## MAP7D3 (MAP7 domain containing 3) in Bos taurus [F1N469]

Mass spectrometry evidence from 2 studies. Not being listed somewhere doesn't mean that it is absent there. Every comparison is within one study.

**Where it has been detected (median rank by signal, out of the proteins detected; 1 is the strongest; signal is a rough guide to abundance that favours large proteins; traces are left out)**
• testis — #1700 of 4400 (1 study)
• myoblasts — #2400 of 4800 (1 study)

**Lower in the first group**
• conventional differentiation medium vs undifferentiated myoblasts in myoblast medium, in primary bovine myoblast lines derived from skeletal muscle and expanded in culture: 1.5-fold (n=2)